# Caenorhabditis elegans E3 ubiquitin-protein ligase (CELE_Y105E8A.14) [Q8WQB0]

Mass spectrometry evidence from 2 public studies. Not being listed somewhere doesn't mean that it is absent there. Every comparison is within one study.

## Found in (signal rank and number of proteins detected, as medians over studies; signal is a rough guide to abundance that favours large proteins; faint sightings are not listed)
- young adult | #3100 of 5400 (1 study)

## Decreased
- UV-B (60 mJ/cm2, 6 h) vs mock treatment, in whole L1 larvae of Caenorhabditis elegans (wild type N2): 2.8-fold (n=5)
- UV-B (60 mJ/cm2, 6 h) vs mock treatment, in whole L1 larvae of Caenorhabditis elegans lin-52(n771) mutants: 1.7-fold (n=5)